## Ubiquitylation sites in depolarised human SH-SY5Y cells with or without the USP30 inhibitor FT385

USP30 is a deubiquitylase anchored in the mitochondrial outer membrane. It removes ubiquitin from mitochondrial proteins and so works against mitophagy, which is driven by PINK1 and the Parkinson's disease-linked ligase Parkin. SH-SY5Y neuroblastoma cells, which express endogenous Parkin, were depolarised with antimycin A and oligomycin A for 24 hours, with or without the selective USP30 inhibitor FT385. Ubiquitylated peptides were enriched with an antibody against the diGly remnant that trypsin leaves on modified lysines.

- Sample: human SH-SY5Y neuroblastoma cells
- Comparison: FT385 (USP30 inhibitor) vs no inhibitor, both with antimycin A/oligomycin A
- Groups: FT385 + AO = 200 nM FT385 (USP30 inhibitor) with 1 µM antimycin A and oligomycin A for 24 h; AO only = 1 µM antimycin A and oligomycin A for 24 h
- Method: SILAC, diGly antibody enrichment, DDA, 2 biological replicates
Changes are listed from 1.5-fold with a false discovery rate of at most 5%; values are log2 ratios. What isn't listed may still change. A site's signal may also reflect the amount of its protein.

Of 5138 ubiquitylation (diGly) sites compared, 10 were higher and 4 lower in “FT385 + AO” than in “AO only”.

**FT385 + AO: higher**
RPLP0 K50 (Large ribosomal subunit protein uL10) [P05388]: +5.5, 2/2 agree; FBXW2 K313 (F-box/WD repeat-containing protein 2) [Q9UKT8]: +4.0, 2/2 agree; PRKDC K1985 (DNA-dependent protein kinase catalytic subunit) [P78527]: +3.4, 2/2 agree; NOVA2 K424 (RNA-binding protein Nova-2) [Q9UNW9]: +3.4, 2/2 agree; NCAPG K11 (Condensin complex subunit 3) [Q9BPX3]: +3.3, 2/2 agree; TTC5 K87 (Tetratricopeptide repeat protein 5) [Q8N0Z6]: +3.0, 2/2 agree; LARS1 K699 (Leucine--tRNA ligase, cytoplasmic) [Q9P2J5]: +2.5, 2/2 agree; VDAC2 K120 (Non-selective voltage-gated ion channel VDAC2) [P45880]: +2.3, 2/2 agree; VDAC1 K109 (Non-selective voltage-gated ion channel VDAC1) [P21796]: +2.2, 2/2 agree; RXRB K452 (Retinoic acid receptor RXR-beta) [P28702]: +2.2, 2/2 agree.

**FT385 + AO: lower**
RRP1 K205 (Ribosomal RNA processing protein 1 homolog A) [P56182]: -1.9, 2/2 agree; TTC28 K1471 (Tetratricopeptide repeat protein 28) [Q96AY4]: -1.7, 2/2 agree; AP1G2 K30 (AP-1 complex subunit gamma-like 2) [O75843]: -1.6, 2/2 agree; NOB1 K56 (RNA-binding protein NOB1) [Q9ULX3]: -1.6, 2/2 agree.

Among the sites that rise with the inhibitor are VDAC1 K109 and VDAC2 K120, on abundant outer-membrane channels, the compartment where USP30 acts. Several of the largest increases fall on proteins with no obvious mitochondrial link, such as ribosomal uL10, DNA-PKcs and FBXW2. These may reflect off-target effects of the compound or noise in low-intensity sites.